Malic enzyme (A0A3B5YUN8) in Triticum aestivum

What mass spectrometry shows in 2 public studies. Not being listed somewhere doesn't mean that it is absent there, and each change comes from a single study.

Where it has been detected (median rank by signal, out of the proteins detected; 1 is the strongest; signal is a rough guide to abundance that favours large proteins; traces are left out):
leaf [no. 270 of 4100 (1 study)]
root [no. 1500 of 6100 (1 study)]

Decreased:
drought (20% PEG-6000, 8 days) vs control [leaves of hydroponically grown wheat seedlings (cultivar Leningradskaya 6)]: 1.5× (n=3)